## ALDR_0 – submitted name: Aldose reductase in Zea mays [A0A3L6EDT3]

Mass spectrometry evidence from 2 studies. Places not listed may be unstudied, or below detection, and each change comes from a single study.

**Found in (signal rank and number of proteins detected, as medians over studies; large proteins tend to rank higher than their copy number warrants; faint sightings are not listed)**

• root  rank 3600 of 5200 (1 study)

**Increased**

• mature zygotic embryos of maize Tuxpeño VS-535 vs immature zygotic embryos of maize Tuxpeño VS-535 | mature embryo vs immature embryo | quantified only in Mature embryo (n=3)
• roots of greenhouse-grown maize plants inoculated with Andropogon virginicus soil rhizobiota | drought (40% field capacity) vs ambient moisture (80% field capacity), both with autoclaved inoculum | 4.3× (n=3)

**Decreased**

• roots of greenhouse-grown maize plants inoculated with Andropogon virginicus soil rhizobiota | live vs autoclaved Andropogon inoculum, both under ambient moisture | quantified only in ambient, sterilized (n=3)